Title: CDKN2AIPNL (CDKN2AIP N-terminal-like protein), Homo sapiens (entries 1 to 154 of 308)

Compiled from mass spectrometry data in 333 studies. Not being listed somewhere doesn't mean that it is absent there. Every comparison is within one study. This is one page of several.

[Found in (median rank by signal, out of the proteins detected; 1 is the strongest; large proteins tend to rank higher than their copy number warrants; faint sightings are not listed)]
* Huh-7 Lunet cells | #410 of 2700 (1 study)
* SK-N-BE(2)-C cells | #850 of 4700 (1 study)
* A431 cells | #1200 of 4400 (3 studies, 930 to 1700)
* BeWo b30 cells | #1200 of 4000 (1 study)
* Merkel cell carcinoma xenograft tumor (Homo sapiens with Mus musculus) | #2100 of 11000 (1 study)
* EBC-1 cells | #1500 of 5000 (2 studies, 1100 to 1900)
* teratoma | #1300 of 3400 (1 study)
* iPSC-derived dopaminergic neurons | #2100 of 8800 (1 study)
* jejunal enteroids | #1800 of 6700 (1 study)
* glioblastoma primary cells | #1300 of 3200 (1 study)
* HUVEC-CS cells | #1900 of 5900 (1 study)
* iPSC-derived macrophages | #2300 of 9100 (1 study)
* A549 cells (Homo sapiens with Human adenovirus C serotype 5) | #1800 of 5600 (1 study)
* MDA-MB-415 cells | #1600 of 4000 (1 study)
* HMEC-1 cells | #1400 of 3300 (1 study)
* mobilized peripheral blood CD34+ cells | #2300 of 8300 (1 study)
* stem cell-derived islets | #1800 of 4700 (1 study)
* embryoid bodies | #2200 of 7200 (1 study)
* AC16 cells (Homo sapiens with Severe acute respiratory syndrome coronavirus 2) | #1800 of 4400 (1 study)
* HMC3 cells | #2400 of 8100 (2 studies, 1600 to 3200)
* MelJuSo cells | #2200 of 6700 (1 study)
* HK-2 cells (Homo sapiens with Severe acute respiratory syndrome coronavirus 2) | #1800 of 4300 (1 study)
* OV81.2 cells | #2400 of 7200 (1 study)
* melanoma cells | #2400 of 7400 (1 study)
* ChiPS4 cells | #1800 of 3900 (1 study)
* AGS cells | #2100 of 5200 (2 studies)
* iPSC-derived cardiomyocytes | #2300 of 6200 (3 studies, 1300 to 3500)
* 451Lu cells | #1800 of 4000 (1 study)
* leukemic stem/progenitor cells | #2700 of 7800 (1 study)
* 22Rv1 cells | #2400 of 6000 (3 studies, 1600 to 2700)
* ES-2 cells | #2100 of 4800 (1 study)
* H9 embryonic stem cells | #2100 of 4600 (1 study)
* SW620 cells | #2300 of 5200 (2 studies, 890 to 3700)
* SK-N-SH cells (Homo sapiens with Severe acute respiratory syndrome coronavirus 2) | #2200 of 4600 (1 study)
* LP-1 cells | #2900 of 8100 (1 study)
* A549 cells (Homo sapiens with Influenza A virus) | #3000 of 8600 (3 studies, 2800 to 3700)
* Flp-In 293 cells | #2800 of 7700 (1 study)
* JHOC-5 cells | #2700 of 6900 (2 studies, 2200 to 3200)
* Huh7 cells (Homo sapiens with Severe acute respiratory syndrome coronavirus 2) | #2100 of 4200 (1 study)
* hepatic progenitor cells | #1900 of 3400 (1 study)
* neutrophils | #1700 of 2500 (1 study)
* induced pluripotent stem cells | #2900 of 7500 (12 studies, middle half 2100 to 3300)
* T-ALL cells | #2900 of 7500 (1 study)
* choroid plexus organoids | #2700 of 6300 (1 study)
* cerebral organoids | #2500 of 5700 (2 studies, 2100 to 3000)
* VL-17A cells | #2600 of 6100 (1 study)
* KCNR cells | #3200 of 8700 (1 study)
* MAST109 cells | #3200 of 8700 (1 study)
* iPSC-derived cardiomyocyte differentiation culture | #2300 of 4400 (1 study)
* iPS cells | #2200 of 3800 (4 studies, 1600 to 4400)
* Caco-2 cells | #2600 of 5500 (2 studies, 2300 to 2900)
* hepatocyte-like cells | #2000 of 3300 (1 study)
* Kasumi-1 cells | #2100 of 3600 (2 studies, 1900 to 2300)
* WaGa cells (Homo sapiens with Merkel cell polyomavirus) | #2300 of 4200 (1 study)
* SKOV3-IP1 cells | #2800 of 6300 (1 study)
* SK-OV-3 cells | #2500 of 4900 (1 study)
* embryonic stem cells | #3200 of 8100 (4 studies, 1700 to 4300)
* PSN1 cells | #3400 of 8900 (1 study)
* HCT116 cells | #2700 of 6000 (23 studies, middle half 2000 to 3400)
* H1975 cells | #2000 of 3000 (1 study)
* Caco-2 cells (Homo sapiens with Severe acute respiratory syndrome coronavirus 2) | #2500 of 4900 (1 study)
* Mast97 cells | #3400 of 8700 (1 study)
* Huh7 cells | #3100 of 7400 (7 studies, 900 to 4800)
* HEK293A cells | #2400 of 4400 (1 study)
* OVCAR-3 cells | #3400 of 8700 (2 studies, 1500 to 5300)
* 2102Ep cells | #2100 of 3200 (1 study)
* HAP1 cells | #3100 of 7100 (7 studies, 2500 to 4700)
* BT-20 cells | #2400 of 4000 (1 study)
* OV231 cells | #3200 of 7200 (1 study)
* germinal vesicle oocytes | #2900 of 6000 (1 study)
* A549-ACE2 cells (Homo sapiens with Severe acute respiratory syndrome-related coronavirus) | #2800 of 5700 (1 study)
* N/TERT-1 keratinocytes | #3100 of 6900 (1 study)
* cancer cell lines | #3200 of 7300 (1 study)
* HGEK-16 gingival keratinocytes (Homo sapiens with Aggregatibacter aphrophilus) | #2200 of 3300 (1 study)
* stem cell-derived cerebral organoids | #2900 of 5600 (1 study)
* lymphoma cell lines | #3700 of 9100 (1 study)
* MIA PaCa-2 cells | #2900 of 5600 (4 studies, 2500 to 4500)
* HGEK-16 gingival keratinocytes (Homo sapiens with Aggregatibacter actinomycetemcomitans) | #2200 of 3300 (1 study)
* cholangiocytes | #3300 of 7500 (1 study)
* HGEK-16 gingival keratinocytes (Homo sapiens with Aggregatibacter aphrophilus with Aggregatibacter actinomycetemcomitans) | #2200 of 3300 (1 study)
* U2OS cells | #3300 of 7100 (6 studies, 1200 to 5800)
* A1847 cells | #2600 of 4400 (1 study)
* A549-hACE2 cells | #3200 of 6700 (1 study)
* HMy2.C1R cells | #3400 of 7700 (1 study)
* NCI-H1650 cells | #2300 of 3300 (1 study)
* A375 cells | #3000 of 6000 (6 studies, 1300 to 5200)
* HFF-1 cells (Homo sapiens with Human betaherpesvirus 5) | #2800 of 5100 (1 study)
* HEK293 Flp-In cells | #3700 of 8400 (1 study)
* NIH:OVCAR-3 cells | #2800 of 4900 (1 study)
* MCF7 cells | #2700 of 4700 (11 studies, middle half 1500 to 3100)
* GAMG cells | #3400 of 7400 (1 study)
* DLD-1 cells | #3300 of 6800 (4 studies, 2600 to 6000)
* glioblastoma cells | #3700 of 8700 (2 studies, 3400 to 4100)
* OVSAHO cells | #2800 of 5000 (1 study)
* A549-hACE2 cells (Homo sapiens with Severe acute respiratory syndrome coronavirus 2) | #3300 of 6700 (1 study)
* A549 cells (Homo sapiens with Severe acute respiratory syndrome coronavirus 2) | #3200 of 6000 (2 studies, 2000 to 4300)
* A549-ACE2 cells | #3000 of 5400 (2 studies, 2700 to 3400)
* HEK293T cells | #3300 of 6400 (14 studies, middle half 1700 to 4500)
* HEK293 cells | #3400 of 6800 (11 studies, middle half 3100 to 4400)
* THP-1 macrophages | #3100 of 5500 (3 studies, 1900 to 3800)
* MCF10A cells | #3300 of 6300 (3 studies, 1200 to 4500)
* THP-1 cells | #2900 of 4800 (6 studies, 1800 to 3500)
* breast tumor | #2900 of 4900 (1 study)
* MOLT-4 cells | #3300 of 6100 (1 study)
* T47D cells | #2600 of 3800 (3 studies, 2000 to 3600)
* SK-MEL-28 cells | #4400 of 11000 (1 study)
* A549-ACE2 cells (Homo sapiens with Severe acute respiratory syndrome coronavirus 2) | #3100 of 5400 (2 studies, 3000 to 3300)
* A2780 cells | #3000 of 4900 (3 studies, 710 to 3500)
* renal proximal tubular epithelial cells (Homo sapiens with BK polyomavirus) | #3800 of 7500 (1 study)
* HT-1080 cells | #3600 of 6600 (4 studies, 2500 to 4700)
* HFF-1 cells | #3700 of 7200 (2 studies, 2800 to 4600)
* HepAD38 cells | #2900 of 4400 (1 study)
* SUM159PT cells | #3500 of 6400 (2 studies, 2100 to 5000)
* 1321N1 cells | #4600 of 11000 (1 study)
* peripheral blood leukemia cells | #3300 of 5500 (1 study)
* colon organoids | #3800 of 7500 (1 study)
* HepG2 cells | #3800 of 7200 (9 studies, middle half 3400 to 4800)
* HBEC3-KT cells | #3000 of 4600 (1 study)
* skin fibroblasts | #3600 of 6400 (2 studies, 2500 to 4600)
* neural stem cells | #4100 of 8400 (2 studies, 3200 to 4900)
* NALM-6 cells | #4000 of 8100 (1 study)
* SW480 cells | #3800 of 7200 (6 studies, 1500 to 4500)
* bone marrow mesenchymal stromal cells | #3400 of 5800 (1 study)
* renal proximal tubular epithelial cells | #3900 of 7500 (1 study)
* umbilical vein endothelial cells | #3500 of 5900 (2 studies, 3200 to 3800)
* SH-SY5Y cells | #4100 of 8100 (8 studies, middle half 3500 to 4800)
* peripheral blood AML blasts | #3400 of 5500 (1 study)
* synovial fibroblasts | #3500 of 6000 (1 study)
* MDA-MB-231 cells | #4500 of 9300 (5 studies, 3700 to 5800)
* pluripotent stem cells | #3500 of 5600 (1 study)
* U1 cells (Homo sapiens with Human immunodeficiency virus 1) | #3800 of 6400 (1 study)
* DKFZ-BT40 cells | #3500 of 5600 (1 study)
* PC-3 cells | #4100 of 7600 (3 studies, 3000 to 4200)
* QBI-293 cells | #3900 of 7000 (1 study)
* tonsil | #3400 of 5000 (1 study)
* OPM-2 cells | #4300 of 8100 (1 study)
* RD cells | #4200 of 7700 (2 studies, 3100 to 5300)
* MEG-01 cells | #4100 of 7400 (1 study)
* foreskin fibroblasts | #4100 of 7200 (1 study)
* MEL202 R625G-DEG cells | #4300 of 7900 (1 study)
* prostate cancer cells | #4800 of 9600 (1 study)
* urothelial cells | #4200 of 7500 (1 study)
* urothelial cells (Homo sapiens with BK polyomavirus) | #4300 of 7500 (1 study)
* cervical squamous cell carcinoma cells | #3900 of 6300 (1 study)
* A549 cells | #4000 of 6500 (19 studies, middle half 3400 to 4300)
* WM239A cells | #4200 of 7200 (1 study)
* luminal progenitor cells | #3800 of 5800 (1 study)
* LS180 cells | #5100 of 11000 (1 study)
* PANC-1 cells | #4500 of 8200 (2 studies, 3000 to 6000)
* SW1463 cells | #4600 of 8600 (1 study)
* differentiated neural progenitor cells | #3800 of 5900 (1 study)
* 1BR3-hTERT cells | #4300 of 7400 (1 study)
* LNCaP AI cells | #4100 of 6700 (1 study)
* MCF7 and T47D cells | #4400 of 7400 (1 study)